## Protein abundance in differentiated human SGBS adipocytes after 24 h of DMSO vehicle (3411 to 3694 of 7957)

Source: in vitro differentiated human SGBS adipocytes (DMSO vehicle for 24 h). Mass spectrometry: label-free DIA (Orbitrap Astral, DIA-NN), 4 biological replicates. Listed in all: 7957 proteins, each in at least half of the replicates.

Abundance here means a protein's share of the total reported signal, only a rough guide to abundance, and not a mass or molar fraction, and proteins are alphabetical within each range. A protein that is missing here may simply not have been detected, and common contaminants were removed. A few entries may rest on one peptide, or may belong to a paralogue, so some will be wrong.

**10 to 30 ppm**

| gene | protein |
| --- | --- |
| AAMP | Angio-associated migratory cell protein |
| ABCC1 | Multidrug resistance-associated protein 1 |
| ABCC6 | ATP-binding cassette sub-family C member 6 |
| ABCD2 | ATP-binding cassette sub-family D member 2 |
| ABR | Active breakpoint cluster region-related protein |
| ABRAXAS2 | BRISC complex subunit Abraxas 2 |
| ACIN1 | Apoptotic chromatin condensation inducer in the nucleus |
| ACTMAP | Actin maturation protease |
| ADCY2 | Adenylate cyclase type 2 |
| AGO2 | Protein argonaute-2 |
| AGPAT4 | 1-acyl-sn-glycerol-3-phosphate acyltransferase delta |
| AGTRAP | Type-1 angiotensin II receptor-associated protein |
| ALCAM | CD166 antigen |
| AMFR | E3 ubiquitin-protein ligase AMFR |
| ANKRD44 | Serine/threonine-protein phosphatase 6 regulatory ankyrin repeat subunit B |
| AP4E1 | AP-4 complex subunit epsilon-1 |
| ARHGEF1 | Rho guanine nucleotide exchange factor 1 |
| ARHGEF17 | Rho guanine nucleotide exchange factor 17 |
| ARMCX2 | Armadillo repeat-containing X-linked protein 2 |
| ATP2C1 | Calcium-transporting ATPase type 2C member 1 |
| AZI2 | 5-azacytidine-induced protein 2 |
| BABAM2 | BRISC and BRCA1-A complex member 2 |
| BACC1 | BPTF-associated chromatin complex component 1 |
| BMP1 | Bone morphogenetic protein 1 |
| BST1 | ADP-ribosyl cyclase/cyclic ADP-ribose hydrolase 2 |
| BYSL | Bystin |
| C19orf25 | UPF0449 protein C19orf25 |
| CALCOCO1 | Calcium-binding and coiled-coil domain-containing protein 1 |
| CASP6 | Caspase-6 |
| CBS | Cystathionine beta-synthase |
| CDC123 | Translation initiation factor eIF2 assembly protein |
| CDC73 | Parafibromin |
| CHD4 | Chromodomain-helicase-DNA-binding protein 4 |
| CHID1 | Chitinase domain-containing protein 1 |
| CHKB | Choline/ethanolamine kinase |
| CHM | Rab proteins geranylgeranyltransferase component A 1 |
| CHMP1B | Charged multivesicular body protein 1b |
| CHMP7 | Charged multivesicular body protein 7 |
| CIAO1 | Probable cytosolic iron-sulfur protein assembly protein CIAO1 |
| CISD3 | CDGSH iron-sulfur domain-containing protein 3, mitochondrial |
| CLASP2 | CLIP-associating protein 2 |
| CLMP | CXADR-like membrane protein |
| CLN5 | Bis(monoacylglycero)phosphate synthase CLN5 |
| COBLL1 | Cordon-bleu protein-like 1 |
| CORO7 | Coronin-7 |
| COX6B1 | Cytochrome c oxidase subunit 6B1 |
| CPD | Carboxypeptidase D |
| CRYBG1 | Beta/gamma crystallin domain-containing protein 1 |
| CYB561D2 | Transmembrane reductase CYB561D2 |
| CYP20A1 | Cytochrome P450 20A1 |
| DCTN5 | Dynactin subunit 5 |
| DENND1A | DENN domain-containing protein 1A |
| DIDO1 | Death-inducer obliterator 1 |
| DMAC1 | Distal membrane-arm assembly complex protein 1 |
| DOLPP1 | Dolichyldiphosphatase 1 |
| EARS2 | Nondiscriminating glutamyl-tRNA synthetase EARS2, mitochondrial |
| ECHDC2 | Enoyl-CoA hydratase domain-containing protein 2, mitochondrial |
| EEFSEC | Selenocysteine-specific elongation factor |
| EFR3A | Protein EFR3 homolog A |
| EIF2AK4 | eIF-2-alpha kinase GCN2 |
| EIF3K | Eukaryotic translation initiation factor 3 subunit K |
| EIPR1 | EARP and GARP complex-interacting protein 1 |
| ELAC2 | Zinc phosphodiesterase ELAC protein 2 |
| ELP2 | Elongator complex protein 2 |
| EMC6 | ER membrane protein complex subunit 6 |
| ENPP1 | Ectonucleotide pyrophosphatase/phosphodiesterase family member 1 |
| EPHX2 | Bifunctional epoxide hydrolase 2 |
| ERI1 | 3'-5' exoribonuclease 1 |
| ERLIN1 | Erlin-1 |
| EXOG | Nuclease EXOG, mitochondrial |
| EXOSC9 | Exosome complex component RRP45 |
| FAM8A1 | Protein FAM8A1 |
| FARS2 | Phenylalanine--tRNA ligase, mitochondrial |
| FASTKD2 | FAST kinase domain-containing protein 2, mitochondrial |
| FBXL18 | F-box/LRR-repeat protein 18 |
| FBXL8 | F-box/LRR-repeat protein 8 |
| FBXO22 | F-box only protein 22 |
| FBXO45 | F-box/SPRY domain-containing protein 1 |
| FBXO7 | F-box only protein 7 |
| FBXW2 | F-box/WD repeat-containing protein 2 |
| FEN1 | Flap endonuclease 1 |
| FHOD1 | FH1/FH2 domain-containing protein 1 |
| FKBP15 | FK506-binding protein 15 |
| FRK | Tyrosine-protein kinase FRK |
| GET4 | Golgi to ER traffic protein 4 homolog |
| GFPT2 | Glutamine--fructose-6-phosphate aminotransferase [isomerizing] 2 |
| GIT1 | ARF GTPase-activating protein GIT1 |
| GK | Glycerol kinase |
| GPC4 | Glypican-4 |
| GPHN | Gephyrin |
| GPN1 | GPN-loop GTPase 1 |
| GPX4 | Phospholipid hydroperoxide glutathione peroxidase GPX4 |
| GRWD1 | Glutamate-rich WD repeat-containing protein 1 |
| HDHD3 | Haloacid dehalogenase-like hydrolase domain-containing protein 3 |
| HLCS | Biotin--protein ligase |
| HS1BP3 | HCLS1-binding protein 3 |
| HSP90AB4P | Putative heat shock protein HSP 90-beta 4 |
| HSPA14 | Heat shock 70 kDa protein 14 |
| IMMP2L | Mitochondrial inner membrane protease subunit 2 |
| INSIG1 | Insulin-induced gene 1 protein |
| IRS2 | Insulin receptor substrate 2 |
| ISCU | Iron-sulfur cluster assembly enzyme ISCU |
| ITIH5 | Inter-alpha-trypsin inhibitor heavy chain H5 |
| ITM2B | Integral membrane protein 2B |
| JCAD | Junctional cadherin 5-associated protein |
| KIF13A | Kinesin-like protein KIF13A |
| KIF2A | Kinesin-like protein KIF2A |
| KPNA2 | Importin subunit alpha-1 |
| LARP4 | La-related protein 4 |
| LRCH4 | Leucine-rich repeat and calponin homology domain-containing protein 4 |
| LRRC8C | Volume-regulated anion channel subunit LRRC8C |
| LRRFIP1 | Leucine-rich repeat flightless-interacting protein 1 |
| MAGOH/MAGOHB | Protein mago nashi homolog |
| MAN2A1 | Alpha-mannosidase 2 |
| MAOB | Amine oxidase [flavin-containing] B |
| MAP2K4 | Dual specificity mitogen-activated protein kinase kinase 4 |
| MAP3K20 | Mitogen-activated protein kinase kinase kinase 20 |
| MAPK9 | Mitogen-activated protein kinase 9 |
| MARCKSL1 | MARCKS-related protein |
| MCRIP1 | Mapk-regulated corepressor-interacting protein 1 |
| MECP2 | Methyl-CpG-binding protein 2 |
| MED17 | Mediator of RNA polymerase II transcription subunit 17 |
| MGAT2 | Alpha-1,6-mannosyl-glycoprotein 2-beta-N-acetylglucosaminyltransferase |
| MINK1 | Misshapen-like kinase 1 |
| MON2 | Protein MON2 homolog |
| MPDZ | Multiple PDZ domain protein |
| MRPL34 | Large ribosomal subunit protein bL34m |
| MTHFS | 5-formyltetrahydrofolate cyclo-ligase |
| MTMR10 | Myotubularin-related protein 10 |
| MUL1 | Mitochondrial ubiquitin ligase activator of NFKB 1 |
| MYBBP1A | Myb-binding protein 1A |
| MYL6B | Myosin light chain 6B |
| MYO1E | Unconventional myosin-Ie |
| MYO6 | Unconventional myosin-VI |
| NAA16 | N-alpha-acetyltransferase 16, NatA auxiliary subunit |
| NAA20 | N-alpha-acetyltransferase 20 |
| NDST1 | Bifunctional heparan sulfate N-deacetylase/N-sulfotransferase 1 |
| NELFB | Negative elongation factor B |
| NHP2 | H/ACA ribonucleoprotein complex subunit 2 |
| NKAP | NF-kappa-B-activating protein |
| NT5C2 | Cytosolic purine 5'-nucleotidase |
| NT5DC2 | 5'-nucleotidase domain-containing protein 2 |
| NTPCR | Cancer-related nucleoside-triphosphatase |
| NUBP1 | Cytosolic Fe-S cluster assembly factor NUBP1 |
| NUDT12 | NAD-capped RNA hydrolase NUDT12 |
| NUDT14 | Uridine diphosphate glucose pyrophosphatase NUDT14 |
| NUDT6 | Nucleoside diphosphate-linked moiety X motif 6 |
| OTUD7B | OTU domain-containing protein 7B |
| PAK1 | Serine/threonine-protein kinase PAK 1 |
| PARL | Presenilin-associated rhomboid-like protein, mitochondrial |
| PARP14 | Protein mono-ADP-ribosyltransferase PARP14 |
| PATL1 | Protein PAT1 homolog 1 |
| PAXBP1 | PAX3- and PAX7-binding protein 1 |
| PCID2 | PCI domain-containing protein 2 |
| PDE6D | Retinal rod rhodopsin-sensitive cGMP 3',5'-cyclic phosphodiesterase subunit delta |
| PELO | Protein pelota homolog |
| PES1 | Pescadillo homolog |
| PEX16 | Peroxisomal membrane protein PEX16 |
| PFDN1 | Prefoldin subunit 1 |
| PHLDB1 | Pleckstrin homology-like domain family B member 1 |
| PIK3CA | Phosphatidylinositol 4,5-bisphosphate 3-kinase catalytic subunit alpha isoform |
| PIK3R1 | Phosphatidylinositol 3-kinase regulatory subunit alpha |
| PIN4 | Peptidyl-prolyl cis-trans isomerase NIMA-interacting 4 |
| PLEKHH3 | Pleckstrin homology domain-containing family H member 3 |
| PLPP3 | Phospholipid phosphatase 3 |
| PLTP | Phospholipid transfer protein |
| PNKP | Bifunctional polynucleotide phosphatase/kinase |
| POGLUT2 | Protein O-glucosyltransferase 2 |
| POMGNT1 | Protein O-linked-mannose beta-1,2-N-acetylglucosaminyltransferase 1 |
| PPP1R13L | RelA-associated inhibitor |
| PPP1R14B | Protein phosphatase 1 regulatory subunit 14B |
| PPP6R3 | Serine/threonine-protein phosphatase 6 regulatory subunit 3 |
| PRKAB2 | 5'-AMP-activated protein kinase subunit beta-2 |
| PSMB8 | Proteasome subunit beta type-8 |
| PTCD2 | Pentatricopeptide repeat-containing protein 2, mitochondrial |
| PTK2 | Focal adhesion kinase 1 |
| PXDN | Peroxidasin homolog |
| PXMP2 | Peroxisomal membrane protein 2 |
| RABEP1 | Rab GTPase-binding effector protein 1 |
| RAD21 | Double-strand-break repair protein rad21 homolog |
| RAD50 | DNA repair protein RAD50 |
| RAI14 | Ankycorbin |
| RAP2A | Ras-related protein Rap-2a |
| RARS2 | Probable arginine--tRNA ligase, mitochondrial |
| RASSF4 | Ras association domain-containing protein 4 |
| RBMS3 | RNA-binding motif, single-stranded-interacting protein 3 |
| RBPJ | Recombining binding protein suppressor of hairless |
| RFT1 | Man(5)GlcNAc(2)-PP-dolichol translocation protein RFT1 |
| RICTOR | Rapamycin-insensitive companion of mTOR |
| RIPOR1 | Rho family-interacting cell polarization regulator 1 |
| RNF170 | E3 ubiquitin-protein ligase RNF170 |
| RPA3 | Replication protein A 14 kDa subunit |
| RPIA | Ribose-5-phosphate isomerase |
| RPP38 | Ribonuclease P protein subunit p38 |
| RSL1D1 | Ribosomal L1 domain-containing protein 1 |
| SAYSD1 | SAYSvFN domain-containing protein 1 |
| SC5D | Lathosterol oxidase |
| SCLY | Selenocysteine lyase |
| SEMA3C | Semaphorin-3C |
| SERPINB8 | Serpin B8 |
| SF3A2 | Splicing factor 3A subunit 2 |
| SF3A3 | Splicing factor 3A subunit 3 |
| SFXN4 | Sideroflexin-4 |
| SGCB | Beta-sarcoglycan |
| SGCE | Epsilon-sarcoglycan |
| SIDT2 | SID1 transmembrane family member 2 |
| SLC15A4 | Solute carrier family 15 member 4 |
| SLC16A2 | Monocarboxylate transporter 8 |
| SLC1A4 | Neutral amino acid transporter A |
| SLC25A46 | Mitochondrial outer membrane protein SLC25A46 |
| SLC30A1 | Proton-coupled zinc antiporter SLC30A1 |
| SLC39A11 | Zinc transporter ZIP11 |
| SLC44A2 | Choline transporter-like protein 2 |
| SLC66A2 | Solute carrier family 66 member 2 |
| SLC7A5 | Large neutral amino acids transporter small subunit 1 |
| SLC7A6OS | Probable RNA polymerase II nuclear localization protein SLC7A6OS |
| SLK | STE20-like serine/threonine-protein kinase |
| SMC1A | Structural maintenance of chromosomes protein 1A |
| SMYD5 | Protein-lysine N-trimethyltransferase SMYD5 |
| SNX13 | Sorting nexin-13 |
| SORBS2 | Sorbin and SH3 domain-containing protein 2 |
| SORBS3 | Vinexin |
| SPATA20 | Spermatogenesis-associated protein 20 |
| SPATS2L | SPATS2-like protein |
| SPOCK1 | Testican-1 |
| SPRYD3 | SPRY domain-containing protein 3 |
| SQSTM1 | Sequestosome-1 |
| SRC | Proto-oncogene tyrosine-protein kinase Src |
| SRSF5 | Serine/arginine-rich splicing factor 5 |
| SSRP1 | FACT complex subunit SSRP1 |
| STAMBP | STAM-binding protein |
| STARD7 | StAR-related lipid transfer protein 7, mitochondrial |
| STK38L | Serine/threonine-protein kinase 38-like |
| STRIP1 | Striatin-interacting protein 1 |
| STX16 | Syntaxin-16 |
| SUMF1 | Formylglycine-generating enzyme |
| SYNJ1 | Synaptojanin-1 |
| SZT2 | KICSTOR complex protein SZT2 |
| TANGO2 | Transport and Golgi organization protein 2 homolog |
| TBC1D20 | TBC1 domain family member 20 |
| TBC1D5 | TBC1 domain family member 5 |
| TESK1 | Dual specificity testis-specific protein kinase 1 |
| TEX10 | Testis-expressed protein 10 |
| TFB2M | Dimethyladenosine transferase 2, mitochondrial |
| TMCC1 | Transmembrane and coiled-coil domains protein 1 |
| TMEM119 | Transmembrane protein 119 |
| TMEM127 | Transmembrane protein 127 |
| TMEM128 | Transmembrane protein 128 |
| TMEM147 | BOS complex subunit TMEM147 |
| TMEM160 | Transmembrane protein 160 |
| TMEM179B | Transmembrane protein 179B |
| TMEM30A | Cell cycle control protein 50A |
| TMEM68 | DGAT1/2-independent enzyme synthesizing storage lipids |
| TMF1 | TATA element modulatory factor |
| TMOD3 | Tropomodulin-3 |
| TNFAIP8 | Tumor necrosis factor alpha-induced protein 8 |
| TNPO3 | Transportin-3 |
| TOMM34 | Mitochondrial import receptor subunit TOM34 |
| TPD52L1 | Tumor protein D53 |
| TRAM1 | Translocating chain-associated membrane protein 1 |
| TRAPPC4 | Trafficking protein particle complex subunit 4 |
| TRHDE | Thyrotropin-releasing hormone-degrading ectoenzyme |
| TRIM3 | Tripartite motif-containing protein 3 |
| TRIP10 | Cdc42-interacting protein 4 |
| TRIP4 | Activating signal cointegrator 1 |
| TRMU | Mitochondrial tRNA-specific 2-thiouridylase 1 |
| TXLNG | Gamma-taxilin |
| UBAP2 | Ubiquitin-associated protein 2 |
| UBASH3B | Ubiquitin-associated and SH3 domain-containing protein B |
| UBR1 | E3 ubiquitin-protein ligase UBR1 |
| VMA12 | Vacuolar ATPase assembly protein VMA12 |
| VMA22 | Vacuolar ATPase assembly protein VMA22 |
| VPS41 | Vacuolar protein sorting-associated protein 41 homolog |
| VPS8 | Vacuolar protein sorting-associated protein 8 homolog |
| WDR24 | GATOR2 complex protein WDR24 |
| WDR5 | WD repeat-containing protein 5 |
| WDR81 | WD repeat-containing protein 81 |
| WNK1 | Serine/threonine-protein kinase WNK1 |
| YME1L1 | ATP-dependent zinc metalloprotease YME1L1 |
| ZC3H7A | Zinc finger CCCH domain-containing protein 7A |
| ZFR | Zinc finger RNA-binding protein |
| ZNF207 | BUB3-interacting and GLEBS motif-containing protein ZNF207 |
| ZNF579 | Zinc finger protein 579 |
| ZNF638 | Zinc finger protein 638 |